Title: Androgen receptor (AR), Homo sapiens

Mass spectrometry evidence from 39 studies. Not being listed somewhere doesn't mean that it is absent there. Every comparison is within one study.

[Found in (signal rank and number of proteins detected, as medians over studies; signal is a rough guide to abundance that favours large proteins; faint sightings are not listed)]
- VCaP cells [rank 520 of 6300 (2 studies)]
- LNCaP AI cells [rank 1600 of 6700 (1 study)]
- LNCaP cells [rank 2100 of 6300 (5 studies, 1600 to 2900)]
- 22Rv1 cells [rank 2200 of 5600 (6 studies, 1200 to 3700)]
- prostate cancer cells [rank 4000 of 9600 (1 study)]
- A549 cells [rank 4500 of 7900 (1 study)]
- breast [rank 3800 of 5900 (1 study)]
- KBM-7 cells [rank 4400 of 7500 (1 study)]
- HEK293 cells [rank 7000 of 11000 (1 study)]
- LS180 cells [rank 7500 of 11000 (1 study)]

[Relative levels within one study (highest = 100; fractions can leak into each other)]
- prostate cancer cell lines 100, pleura cancer cell lines 12, autonomic ganglia cancer cell lines 2, thyroid cancer cells 1
- LCC2 cells 100, HCC1187 cells 66, BT-549 cells 54, HCC1954 cells 53, down to HCC1937 cells 22
- HCC1419 cells 100, T47D cells 97, MCF7 cells 53, MDA-MB-157 cells 35, down to SUM149PT cells 26
- MDA-MB-453 cells 100, SUM185PE cells 63, BT-549 cells 32, HCC1937 cells 27, down to HCC2157 cells 21
- KARPAS-45 cells 100, MHH-CALL-2 cells 14, A3 cells 13, TALL-104 cells 13, down to COG-LL-332h cells 7
- LNCaP cells 100, GAMG cells 1, MCF7 cells 1, U2OS cells 1

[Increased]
- human 22Rv1 prostate cancer cells vs human RWPE-1 benign prostate epithelial cells; 22Rv1 prostate cancer cells vs benign RWPE-1 cells, both in MEM: quantified only in 22Rv1 (n=3)
- human IMR90 lung fibroblasts; replicative senescence vs proliferative: quantified only in Senescent (n=4)
- human IMR90 lung fibroblasts; replicative senescence vs proliferative, both treated with 8 uM Bortezomib for 4 h: quantified only in Senescent + Bortezomib (n=4)
- human IMR90 lung fibroblasts; 8 uM Bortezomib (4 h) vs untreated, senescent cells: 1.5-fold (n=4)
- human LNCaP prostate cancer cells vs human RWPE-1 benign prostate epithelial cells; LNCaP prostate cancer cells vs benign RWPE-1 cells, both in MEM: quantified only in LNCaP (n=3)
- human MCF7 breast cancer cells; long-term estrogen-deprived (LTED) vs parental, both serum-starved and unstimulated: 2.7-fold (n=3)
- human MCF7 breast cancer cells; long-term estrogen-deprived (LTED) cells in their own estrogen-free medium vs parental cells in normal medium: 6.2-fold (n=3)
- human MCF7 breast cancer cells; tamoxifen-resistant (TAMR) cells with 4-hydroxytamoxifen vs parental cells in normal medium: 2.9-fold (n=3)
- human MCF7 breast cancer cells; long-term estrogen deprivation vs parental regular medium: 7.1-fold (n=3)
- orthotopic tumours from human VCaP prostate cancer cells grown in the prostate of male nude mice; castration-resistant VCaP-CR vs hormone-naive VCaP tumours: 17-fold (n=3)

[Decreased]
- human A549 lung epithelial cells; A. baumannii outer membrane vesicles (100 μg/ml, 3 h) vs PBS: 1.5-fold (n=5)
- human A549 lung epithelial cells carrying an ISG15-promoter Renilla reporter (AIR cells); IFN-beta deltaS13 10x vs mock: 2-fold (n=3)
- embryoid bodies differentiated from human HS980 embryonic stem cells vs human HS980 embryonic stem cells; embryoid body differentiation vs undifferentiated stem cells: 3.4-fold (n=3)
- laser-microdissected epithelial cells from human fallopian tube lesions and high-grade serous carcinoma; invasive carcinoma vs FOXJ1-negative epithelium: 1.6-fold (n=6)
- human HFFF-TERT fibroblasts; vaccinia virus 4 h vs 18 h mock: 1.6-fold (n=3)
- human HFFF-TERT fibroblasts; vaccinia virus 18 h vs 18 h mock: 4.8-fold (n=3)
- human NGN3-inducible iPSC-derived neurons (NGN3m line) differentiated in culture; day 1 vs day 0 of doxycycline-induced NGN3 differentiation: quantified only in Day 0 (n=3)
- human NGN3-inducible iPSC-derived neurons (NGN3m line) differentiated in culture; day 3 vs day 0 of doxycycline-induced NGN3 differentiation: quantified only in Day 0 (n=3)
- human NGN3-inducible iPSC-derived neurons (NGN3m line) differentiated in culture; day 5 vs day 0 of doxycycline-induced NGN3 differentiation: quantified only in Day 0 (n=3)
- human LNCaP cells; compound T (48 h) vs DMSO: 8.5-fold (n=3)
- laser-microdissected cells from formalin-fixed prostate tissue of a patient with signet ring cell carcinoma; signet ring carcinoma cells vs non-cancerous epithelial cells: 2.9-fold (n=3)
- patient-derived organoids from metastatic prostate cancer (line B110L); olaparib plus abiraterone vs olaparib alone (24 h): 1.6-fold (n=2)
- in vitro differentiated human SGBS adipocytes; 10 µM TBBPA vs DMSO (8 days): quantified only in DMSO 8 days (n=4)
- human VCaP prostate cancer cells after 2 days in hormone-deprived medium; 1 nM R1881 for 14 h vs DMSO: 2-fold (n=3)
- human VCaP prostate cancer cells after 2 days in hormone-deprived medium; 1 nM R1881 for 28 h vs DMSO: 2.2-fold (n=3)

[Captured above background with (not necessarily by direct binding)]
- RIME pull-downs from human 42D enzalutamide-resistant prostate cancer cells; ARNTL pull-down vs IgG, enzalutamide-resistant 42D cells: 4.5-fold (n=4)
- RIME pull-downs from human LNCaP prostate cancer cells; ARNTL pull-down vs IgG, cells in FBS: 5.2-fold (n=4)
- chromatin ChIP-SICAP pull-downs from human VCaP prostate cancer cells; anti-AR ChIP-SICAP vs IgG control ChIP-SICAP: quantified only in AR pull-down (n=3)
- RIME chromatin pull-downs from human VCaP cells; AR pull-down vs normal rabbit serum control pull-down, both with DHT for 2 h: 29-fold (n=3)

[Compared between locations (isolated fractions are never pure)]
- laser-microdissected epithelial cells from human fallopian tube lesions and high-grade serous carcinoma; FOXJ1-positive vs FOXJ1-negative epithelium: 1.9-fold lower (n=25)
- Homo sapiens; PC3 vs 22RV1 cells, both vehicle controls in full medium: quantified only in 22RV1 control (n=2)

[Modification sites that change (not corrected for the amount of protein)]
- S96 phosphorylation (P10275): human foreskin fibroblast HFF-1 cells; monkeypox virus infection (12 h) vs mock: quantified only in mock 12 h (n=5)
- S96 phosphorylation (P10275): human foreskin fibroblast HFF-1 cells; monkeypox virus infection (24 h) vs mock: quantified only in mock 24 h (n=5)
- S96 phosphorylation (P10275): human iPSC-derived alveolar epithelial type 2 cells carrying doxycycline-inducible KRAS G12D; doxycycline-induced KRAS G12D vs vehicle: 1.3-fold lower (n=4)
- S96 phosphorylation (P10275): human U251 glioblastoma cells; 10 µM ALGERNON (72 h) vs untreated: 1.9-fold lower (n=4)